Phosphosite changes in human MCF-7 breast cancer cells after 1 h of FGF4 stimulation

MCF-7 is an oestrogen receptor-positive luminal breast cancer cell line. Here the cells were stimulated with fibroblast growth factor 4 for one hour and compared with unstimulated cells. Phosphopeptides were enriched from digested lysates and measured without labels. FGF4 activates FGF receptor tyrosine kinases, which signal through adaptors such as FRS2 and GAB1 to the RAS–ERK, PI3K and phospholipase C-gamma pathways.

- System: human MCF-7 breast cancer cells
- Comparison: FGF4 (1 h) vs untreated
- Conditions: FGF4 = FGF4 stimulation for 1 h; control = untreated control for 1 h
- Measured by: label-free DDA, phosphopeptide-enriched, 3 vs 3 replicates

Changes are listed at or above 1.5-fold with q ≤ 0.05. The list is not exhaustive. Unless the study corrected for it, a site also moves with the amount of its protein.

Of 5381 phosphorylation sites tested, 228 were higher and 106 lower in “FGF4” than in “control”.

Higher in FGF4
NELFA T277 [Q9H3P2]: 19-fold, q=0.0007; THOC5 T328 [Q13769]: 16-fold, q=0.0007; NUP50 S221 [Q9UKX7]: 14-fold, q=0.0002; NIBAN2 S646 [Q96TA1]: 13-fold, q=0.0008; NUP153 S614 [P49790]: 13-fold, q=0.0007; PRP4K S354 and/or S356 [Q13523]: 13-fold, q=0.03; ZC3HC1 S354 [Q86WB0]: 11-fold, q=0.003; NCBP1 S22 [Q09161]: 11-fold, q=0.0009; GATA3 S115 [P23771]: 9.5-fold, q=0.0007; BOD1L1 S635 [Q8NFC6]: 8.7-fold, q=0.003; TRIM33 S1119 [Q9UPN9]: 8.4-fold, q=0.003; NUP107 T64 [P57740]: 7.8-fold, q=0.001; AHNAK S5780 [Q09666]: 7.7-fold, q=0.006; ZC3H11A S758 [O75152]: 7.5-fold, q=0.0007; AHCTF1 S1232 [Q8WYP5]: 7.4-fold, q=0.0007.
GAB1 S551 [Q13480]: 6.8-fold, q=0.002; PHF14 S835 [O94880]: 6.8-fold, q=0.003; SRRM2 T1974 [Q9UQ35]: 6.6-fold, q=0.004; PHF23 S150 [Q9BUL5]: 6.4-fold, q=0.01; RPRD2 S1099 [Q5VT52]: 6.3-fold, q=0.0008; KRT8 S475 [P05787]: 5.9-fold, q=0.002; ACIN1 S710 [Q9UKV3]: 5.8-fold, q=0.002; POLR1F S316 [Q3B726]: 5.7-fold, q=0.003; NCBP1 T21 [Q09161]: 5.5-fold, q=0.01; KRT8 S432 [P05787]: 5.4-fold, q=0.004; KHDRBS1 S20 [Q07666]: 5.1-fold, q=0.001; KRT8 T431 [P05787]: 4.6-fold, q=0.02; HDGFL2 S454 [Q7Z4V5]: 4.6-fold, q=0.01; DKC1 S453 [O60832]: 4.5-fold, q=0.003; TRERF1 T743 [Q96PN7]: 4.4-fold, q=0.01.
PDCD4 S76 [Q53EL6]: 4.4-fold, q=0.004; STMN1 S25 [P16949]: 4.4-fold, q=0.0009; CEP55 S428 [Q53EZ4]: 4.3-fold, q=0.01; JADE2 S9 [Q9NQC1]: 4.3-fold, q=0.004; CIC S1648 [Q96RK0]: 4.3-fold, q=0.004; SLC38A1 S56 [Q9H2H9]: 4.2-fold, q=0.05; MORC2 S696 [Q9Y6X9]: 4.1-fold, q=0.003; MCM3 S704 [P25205]: 4.1-fold, q=0.01; BBX S159 [Q8WY36]: 4.1-fold, q=0.004; MEPCE S152 [Q7L2J0]: 4-fold, q=0.01; TRERF1 T746 [Q96PN7]: 4-fold, q=0.005; NCOR1 S2335 [O75376]: 4-fold, q=0.009; CDCA5 S75 [Q96FF9]: 3.9-fold, q=0.003; WASHC2A/WASHC2C S802 [Q641Q2]: 3.9-fold, q=0.005; DPF2 S142 [Q92785]: 3.8-fold, q=0.003.
PFKFB2 S466 [O60825]: 3.8-fold, q=0.008; LARP7 S300 [Q4G0J3]: 3.7-fold, q=0.01; TMPO S310 [P42166]: 3.7-fold, q=0.002; ZNF638 S383 [Q14966]: 3.7-fold, q=0.003; ARK2N S66 [Q96B23]: 3.7-fold, q=0.001; ACIN1 S561 [Q9UKV3]: 3.6-fold, q=0.01; WIZ S983 [O95785]: 3.6-fold, q=0.01; DIDO1 S1456 [Q9BTC0]: 3.6-fold, q=0.003; EMD S171 [P50402]: 3.6-fold, q=0.001; SART1 S321 [O43290]: 3.6-fold, q=0.02; HMGN1 S7 [P05114]: 3.5-fold, q=0.007; PDCD4 S457 [Q53EL6]: 3.5-fold, q=0.003; UBXN7 S288 [O94888]: 3.5-fold, q=0.01; RNF20 S138 [Q5VTR2]: 3.5-fold, q=0.02; SRRM2 T2289 [Q9UQ35]: 3.5-fold, q=0.01.
NELFE S115 [P18615]: 3.4-fold, q=0.009; POLR1G S136 [O15446]: 3.4-fold, q=0.02; ACIN1 S1161 [Q9UKV3]: 3.4-fold, q=0.009; RPRD2 S614 [Q5VT52]: 3.4-fold, q=0.004; SRSF10 S106 [O75494]: 3.3-fold, q=0.01; PRKAB1 S108 [Q9Y478]: 3.3-fold, q=0.01; ARHGEF11 S556 [O15085]: 3.3-fold, q=0.004; WIZ S1146 [O95785]: 3.3-fold, q=0.02; BRD4 S1126 [O60885]: 3.3-fold, q=0.009; NAB2 S162 [Q15742]: 3.3-fold, q=0.003; SEMA4C S717 [Q9C0C4]: 3.2-fold, q=0.03; NHSL3 S906 [Q9P206]: 3.2-fold, q=0.02; NUP153 S633 [P49790]: 3.2-fold, q=0.009; IGSF1 T629 and/or T634 [Q8N6C5]: 3.2-fold, q=0.005; WNK1 S2032 [Q9H4A3]: 3.2-fold, q=0.01.
KRT18 S18 [P05783]: 3.2-fold, q=0.003; STK10 T952 [O94804]: 3.2-fold, q=0.009; AHNAK S115 [Q09666]: 3.2-fold, q=0.03; EPB41L5 S436 [Q9HCM4]: 3.1-fold, q=0.002; TP53BP1 S366 [Q12888]: 3.1-fold, q=0.009; RBM14 S618 [Q96PK6]: 3.1-fold, q=0.01; GAB1 S419 [Q13480]: 3.1-fold, q=0.01; LSR S467 [Q86X29]: 3.1-fold, q=0.008; GTF2I S210 [P78347]: 3.1-fold, q=0.003; MISP S78 [Q8IVT2]: 3.1-fold, q=0.01; PTPRA Y798 [P18433]: 3-fold, q=0.04; ACIN1 S898 [Q9UKV3]: 3-fold, q=0.009; SAFB S604 [Q15424]: 3-fold, q=0.003; TMEM131 S1863 [Q92545]: 3-fold, q=0.02; LIMA1 S15 [Q9UHB6]: 3-fold, q=0.04.
SLC30A6 S382 [Q6NXT4]: 3-fold, q=0.006; ADAT1 S227 [Q9BUB4]: 3-fold, q=0.004; ZNF687 T377 [Q8N1G0]: 3-fold, q=0.01; MATR3 S188 [P43243]: 3-fold, q=0.002; FKBP15 S1097 [Q5T1M5]: 3-fold, q=0.04; TIMELESS Y116 [Q9UNS1]: 3-fold, q=0.04; TNKS1BP1 S1666 [Q9C0C2]: 3-fold, q=0.005; BBX S243 [Q8WY36]: 2.9-fold, q=0.01; ZNF280C S80 [Q8ND82]: 2.9-fold, q=0.005; TMPO S385 [P42167]: 2.9-fold, q=0.01; KIAA1217 S1568 [Q5T5P2]: 2.9-fold, q=0.03; EPB41L5 S343 [Q9HCM4]: 2.9-fold, q=0.04; MORC2 S743 [Q9Y6X9]: 2.9-fold, q=0.006; RPS6KB1 S427 [P23443]: 2.9-fold, q=0.02; RBMX/RBMXL1 S249 [P38159]: 2.9-fold, q=0.02.
MBP S96 [P02686]: 2.9-fold, q=0.02; LARP1 T376 [Q6PKG0]: 2.8-fold, q=0.01; PDS5A S1195 [Q29RF7]: 2.8-fold, q=0.01; KMT2D T2240 [O14686]: 2.8-fold, q=0.01; ZNF148 S412 [Q9UQR1]: 2.8-fold, q=0.008; AFDN S1799 [P55196]: 2.8-fold, q=0.05; TEAD3 S148 [Q99594]: 2.8-fold, q=0.02; WRNIP1 S75 [Q96S55]: 2.8-fold, q=0.01; NOP56 S569 [O00567]: 2.8-fold, q=0.01; ZNF318 S527 [Q5VUA4]: 2.8-fold, q=0.02; SRSF11 S207 [Q05519]: 2.8-fold, q=0.01; PRKDC T2647 [P78527]: 2.8-fold, q=0.04; WIZ S1012 [O95785]: 2.8-fold, q=0.009; SEC61B S14 [P60468]: 2.8-fold, q=0.04; CAMSAP1 S1080 [Q5T5Y3]: 2.8-fold, q=0.01.
AFF4 S836 [Q9UHB7]: 2.8-fold, q=0.01; CLCC1 S438 [Q96S66]: 2.8-fold, q=0.005; RBM15 S622 [Q96T37]: 2.7-fold, q=0.008; SETD2 S754 [Q9BYW2]: 2.7-fold, q=0.01; IGSF3 S1177 [O75054]: 2.7-fold, q=0.008; RBM15B S562 [Q8NDT2]: 2.7-fold, q=0.03; HMGA1 S44 [P17096]: 2.7-fold, q=0.02; MISP S575 [Q8IVT2]: 2.7-fold, q=0.04; ZNF326 S270 [Q5BKZ1]: 2.7-fold, q=0.03; PHF2 S655 [O75151]: 2.6-fold, q=0.01; ZC3HC1 S344 [Q86WB0]: 2.6-fold, q=0.003; AHNAK S5830 [Q09666]: 2.6-fold, q=0.01; TGIF2 S153 [Q9GZN2]: 2.6-fold, q=0.02; BET1L S9 [Q9NYM9]: 2.6-fold, q=0.01; TBC1D4 S588 [O60343]: 2.6-fold, q=0.02.
KANK2 S540 [Q63ZY3]: 2.6-fold, q=0.03; SETD1A T510 [O15047]: 2.6-fold, q=0.05; URI1 S372 [O94763]: 2.6-fold, q=0.03; CLSPN S808 [Q9HAW4]: 2.6-fold, q=0.03; RAI1 S1358 [Q7Z5J4]: 2.6-fold, q=0.008; TNKS1BP1 S1385 [Q9C0C2]: 2.5-fold, q=0.005; SCRIB S1448 [Q14160]: 2.5-fold, q=0.004; PRKDC T2638 [P78527]: 2.5-fold, q=0.03; SLC29A1 S254 [Q99808]: 2.5-fold, q=0.02; TXLNA S515 [P40222]: 2.5-fold, q=0.05; CAMSAP3 S334 [Q9P1Y5]: 2.5-fold, q=0.02; DCAF12 S15 [Q5T6F0]: 2.5-fold, q=0.04; TP53BP1 T1056 [Q12888]: 2.4-fold, q=0.05; PRP4K S387 [Q13523]: 2.4-fold, q=0.02; UBR5 S1549 [O95071]: 2.4-fold, q=0.01.
NIBAN2 S696 [Q96TA1]: 2.4-fold, q=0.02; PDS5B S1257 [Q9NTI5]: 2.4-fold, q=0.008; ZBTB21 S411 [Q9ULJ3]: 2.4-fold, q=0.006; PPFIA1 T1159 [Q13136]: 2.4-fold, q=0.04; SON S94 [P18583]: 2.4-fold, q=0.03; TMX1 S270 [Q9H3N1]: 2.3-fold, q=0.01; LARP1 S824 [Q6PKG0]: 2.3-fold, q=0.01; POF1B S123 [Q8WVV4]: 2.3-fold, q=0.01; GATAD2B S486 [Q8WXI9]: 2.3-fold, q=0.01; VGLL4 S149 [Q14135]: 2.3-fold, q=0.02; LMNB1 S404 [P20700]: 2.3-fold, q=0.02; RPS6 S240 [P62753]: 2.3-fold, q=0.01; MIDEAS S461 [Q6PJG2]: 2.3-fold, q=0.01; IRF2BPL S658 [Q9H1B7]: 2.3-fold, q=0.02; CTNND1 S352 [O60716]: 2.3-fold, q=0.005.
TOP1 S10 [P11387]: 2.3-fold, q=0.01; ARK2N S69 [Q96B23]: 2.2-fold, q=0.02; SEC16A T2054 [O15027]: 2.2-fold, q=0.02; SYTL2 S301 [Q9HCH5]: 2.2-fold, q=0.03; PTPN2 S298 [P17706]: 2.2-fold, q=0.01; PRR12 S386 [Q9ULL5]: 2.2-fold, q=0.01; MAVS S222 [Q7Z434]: 2.2-fold, q=0.02; ZFR S1054 [Q96KR1]: 2.2-fold, q=0.04; EIF4G1 S1231 [Q04637]: 2.2-fold, q=0.009; SAMD4B S271 [Q5PRF9]: 2.2-fold, q=0.01; HSPB1 S82 [P04792]: 2.2-fold, q=0.04; PNN S66 [Q9H307]: 2.2-fold, q=0.02; RMI1 S292 [Q9H9A7]: 2.1-fold, q=0.01; PLCG1 S1263 [P19174]: 2.1-fold, q=0.03; RAI14 T249 [Q9P0K7]: 2.1-fold, q=0.01.
LIMA1 S225 [Q9UHB6]: 2.1-fold, q=0.01; AKAP1 S151 [Q92667]: 2.1-fold, q=0.01; APBB2 S123 [Q92870]: 2.1-fold, q=0.03; ESS2 T386 [Q96DF8]: 2.1-fold, q=0.03; TMEM230 S24 [Q96A57]: 2.1-fold, q=0.03; ADD1 S12 [P35611]: 2.1-fold, q=0.05; RRP1B S706 [Q14684]: 2-fold, q=0.03; IRF2BPL S657 [Q9H1B7]: 2-fold, q=0.02; THRAP3 S253 [Q9Y2W1]: 2-fold, q=0.01; MPZL1 Y263 [O95297]: 2-fold, q=0.02; CTNND1 S349 [O60716]: 2-fold, q=0.01; KANSL1 S1082 [Q7Z3B3]: 2-fold, q=0.03; MGA S1208 [Q8IWI9]: 2-fold, q=0.02; MTMR6 S561 [Q9Y217]: 1.9-fold, q=0.02; YEATS2 S575 [Q9ULM3]: 1.9-fold, q=0.03.
RPS6KB1 S441 [P23443]: 1.9-fold, q=0.04; BRAF S151 [P15056]: 1.9-fold, q=0.05; GIGYF2 S26 [Q6Y7W6]: 1.9-fold, q=0.02; TPX2 S738 [Q9ULW0]: 1.9-fold, q=0.02; DCAF1 S197 [Q9Y4B6]: 1.9-fold, q=0.03; ZC3H18 S532 [Q86VM9]: 1.9-fold, q=0.03; TMEM237 S62 [Q96Q45]: 1.9-fold, q=0.02; TJP1 S1617 [Q07157]: 1.9-fold, q=0.02; CTTN S405 [Q14247]: 1.9-fold, q=0.03; SVIL S221 [O95425]: 1.9-fold, q=0.02; NCOA3 S857 [Q9Y6Q9]: 1.9-fold, q=0.03; ASH1L S557 [Q9NR48]: 1.8-fold, q=0.03; LARP7 T338 [Q4G0J3]: 1.8-fold, q=0.04; NUP214 T437 [P35658]: 1.8-fold, q=0.02; ZNF318 S173 [Q5VUA4]: 1.8-fold, q=0.03.
GZF1 S613 [Q9H116]: 1.8-fold, q=0.04; REPS1 S709 [Q96D71]: 1.8-fold, q=0.03; NAB2 S171 [Q15742]: 1.8-fold, q=0.05; THOC2 S1393 [Q8NI27]: 1.8-fold, q=0.03; CDYL S201 [Q9Y232]: 1.8-fold, q=0.04; CLDN3 S199 [O15551]: 1.8-fold, q=0.02; EIF3A S882 [Q14152]: 1.8-fold, q=0.05; NHSL3 S929 [Q9P206]: 1.8-fold, q=0.03; TCOF1 S1111 [Q13428]: 1.8-fold, q=0.03; LMNB2 S37 [Q03252]: 1.7-fold, q=0.03; SLC38A1 S49 [Q9H2H9]: 1.7-fold, q=0.02; LMNB2 T34 [Q03252]: 1.7-fold, q=0.05; EPB41L1 S784 [Q9H4G0]: 1.7-fold, q=0.03; RPS6KA1 S363 [Q15418]: 1.7-fold, q=0.03; RBM15B S265 [Q8NDT2]: 1.6-fold, q=0.04.
PPP1R10 S313 [Q96QC0]: 1.6-fold, q=0.05; SETD2 S744 [Q9BYW2]: 1.6-fold, q=0.05; CHAMP1 S427 [Q96JM3]: 1.6-fold, q=0.05.

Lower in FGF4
CCDC86 T65 [Q9H6F5]: 10-fold, q=0.01; RNF169 S368 [Q8NCN4]: 6.8-fold, q=0.002; PRRC2C T2673 [Q9Y520]: 6-fold, q=0.0009; EPN3 S460 [Q9H201]: 4.8-fold, q=0.003; EIF4G2 S395 [P78344]: 4.5-fold, q=0.007; RACGAP1 T342 [Q9H0H5]: 4.5-fold, q=0.004; PPP1R2 S87 [P41236]: 4.5-fold, q=0.01; AHNAK S5739 [Q09666]: 4.5-fold, q=0.009; PRRC2A T609 [P48634]: 4.5-fold, q=0.008; CPSF7 T203 [Q8N684]: 4-fold, q=0.001; PRRC2A T782 [P48634]: 3.9-fold, q=0.01; SPTAN1 S1031 [Q13813]: 3.8-fold, q=0.004; PRRC2C T2682 [Q9Y520]: 3.6-fold, q=0.003; YBX3 S203 [P16989]: 3.5-fold, q=0.04; BCL9L S987 [Q86UU0]: 3.5-fold, q=0.01; PPP1R11 S77 [O60927]: 3.4-fold, q=0.03; TMEM94 S445 [Q12767]: 3.4-fold, q=0.04; RECQL5 S815 [O94762]: 3.4-fold, q=0.004; CCDC6 S351 [Q16204]: 3.4-fold, q=0.02; AHNAK S5749 [Q09666]: 3.2-fold, q=0.008.
TLE3 T328 [Q04726]: 3.1-fold, q=0.008; CHAMP1 S142 [Q96JM3]: 3-fold, q=0.04; DEK S32 [P35659]: 3-fold, q=0.01; NCOR1 S158 [O75376]: 3-fold, q=0.02; BCL9L T989 [Q86UU0]: 3-fold, q=0.02; SF3B1 T211 [O75533]: 2.9-fold, q=0.04; DSTN S3 [P60981]: 2.9-fold, q=0.005; PCBP1 S173 [Q15365]: 2.9-fold, q=0.01; FNBP4 S499 [Q8N3X1]: 2.8-fold, q=0.05; TNKS1BP1 S893 [Q9C0C2]: 2.8-fold, q=0.03; FAM83H S523 [Q6ZRV2]: 2.8-fold, q=0.01; NOLC1 S397 [Q14978]: 2.8-fold, q=0.006; OSBPL8 S807 and/or S808 [Q9BZF1]: 2.7-fold, q=0.04; FOXK1 S416 [P85037]: 2.7-fold, q=0.01; TANC2 S1560 [Q9HCD6]: 2.7-fold, q=0.004; TCOF1 T249 [Q13428]: 2.6-fold, q=0.009; IGFBP5 S268 [P24593]: 2.6-fold, q=0.01; DDX41 S23 [Q9UJV9]: 2.5-fold, q=0.02; DDX55 S594 [Q8NHQ9]: 2.5-fold, q=0.03; ZC3H14 S620 [Q6PJT7]: 2.5-fold, q=0.01.
ATXN2L S634 [Q8WWM7]: 2.5-fold, q=0.02; NCAPG S674 [Q9BPX3]: 2.5-fold, q=0.04; HNRNPC S260 [P07910]: 2.5-fold, q=0.02; PGM2 S165 [Q96G03]: 2.5-fold, q=0.02; CHD4 S428 [Q14839]: 2.5-fold, q=0.008; HEXIM2 S29 [Q96MH2]: 2.4-fold, q=0.04; SRRM2 S1483 [Q9UQ35]: 2.4-fold, q=0.03; MARK2 S390 [Q7KZI7]: 2.4-fold, q=0.04; SF3B1 T235 [O75533]: 2.4-fold, q=0.03; ZNF687 S227 [Q8N1G0]: 2.4-fold, q=0.02; CASC3 T443 [O15234]: 2.4-fold, q=0.04; HNRNPC S253 [P07910]: 2.4-fold, q=0.03; FAM83B T782 [Q5T0W9]: 2.3-fold, q=0.01; NUP98 S1023 [P52948]: 2.3-fold, q=0.05; NFATC2IP S204 [Q8NCF5]: 2.3-fold, q=0.02; SCML2 S499 [Q9UQR0]: 2.3-fold, q=0.05; BEND3 S489 [Q5T5X7]: 2.3-fold, q=0.02; FAM83B S764 [Q5T0W9]: 2.3-fold, q=0.02; ATXN2L S339 [Q8WWM7]: 2.3-fold, q=0.03; GFPT1 S261 [Q06210]: 2.2-fold, q=0.04.
SRSF3 S5 [P84103]: 2.2-fold, q=0.04; TBC1D10B T148 [Q4KMP7]: 2.2-fold, q=0.02; MAP1S S731 [Q66K74]: 2.1-fold, q=0.02; MISP S394 [Q8IVT2]: 2.1-fold, q=0.03; ZDHHC5 S296 [Q9C0B5]: 2.1-fold, q=0.01; DFFA S315 [O00273]: 2.1-fold, q=0.04; SRRM2 S1482 [Q9UQ35]: 2.1-fold, q=0.03; NCL T121 [P19338]: 2.1-fold, q=0.03; SRRM2 S1474 and/or S1478 [Q9UQ35]: 2.1-fold, q=0.05; AFDN S1173 [P55196]: 2.1-fold, q=0.03; PRRC2A S1147 [P48634]: 2-fold, q=0.03; SEC62 T375 [Q99442]: 2-fold, q=0.04; RPLP0 S304 and/or S307 [P05388]: 2-fold, q=0.04; ENSA S2 [O43768]: 2-fold, q=0.03; LRRFIP1 S714 [Q32MZ4]: 2-fold, q=0.03; PKP2 S329 [Q99959]: 2-fold, q=0.03; SLC43A2 S297 [Q8N370]: 2-fold, q=0.04; SLC39A10 S591 [Q9ULF5]: 2-fold, q=0.03; SF3B1 S129 [O75533]: 2-fold, q=0.03; BRD9 T103 [Q9H8M2]: 2-fold, q=0.04.
PLEC S4622 [Q15149]: 2-fold, q=0.03; BCL9L S750 [Q86UU0]: 2-fold, q=0.02; APC S2535 [P25054]: 1.9-fold, q=0.05; RETREG3 S258 and/or S260 [Q86VR2]: 1.9-fold, q=0.03; SUPT7L S108 [O94864]: 1.9-fold, q=0.05; TTC7B S160 [Q86TV6]: 1.9-fold, q=0.04; HSP90AB1 S226 [P08238]: 1.9-fold, q=0.05; MAPT S579 [P10636]: 1.8-fold, q=0.05; MVD S96 [P53602]: 1.8-fold, q=0.02; HNRNPC S299 [P07910]: 1.8-fold, q=0.04; EIF4G1 T205 [Q04637]: 1.8-fold, q=0.04; WASHC2A/WASHC2C S728 [Q641Q2]: 1.8-fold, q=0.04; CDYL S216 [Q9Y232]: 1.8-fold, q=0.03; DNTTIP2 S117 [Q5QJE6]: 1.8-fold, q=0.03; SRRM2 T1472 [Q9UQ35]: 1.8-fold, q=0.02; RPRD2 T723 [Q5VT52]: 1.8-fold, q=0.03; STIM1 S575 [Q13586]: 1.8-fold, q=0.03; ZNF318 S1243 [Q5VUA4]: 1.8-fold, q=0.03; DDX21 S173 [Q9NR30]: 1.7-fold, q=0.03; RANBP2 S1160 [P49792]: 1.7-fold, q=0.03.
TNKS1BP1 S872 [Q9C0C2]: 1.7-fold, q=0.03; MAP4 S941 [P27816]: 1.7-fold, q=0.05; BCL9 S278 [O00512]: 1.7-fold, q=0.04; MARVELD2 S116 [Q8N4S9]: 1.7-fold, q=0.03; PI4KB S428 [Q9UBF8]: 1.7-fold, q=0.05; TNKS1BP1 S672 [Q9C0C2]: 1.7-fold, q=0.03.

Sites rising with FGF4 include ones on signalling proteins downstream of receptor tyrosine kinases, such as GAB1, PLCG1, RPS6KB1 and cortactin. They also include several nucleoporins (NUP50, NUP153, NUP107, ELYS) and tail sites on keratin 8, both known targets of growth factor-activated kinases. These values are phosphopeptide intensities and are not corrected for the amount of each protein.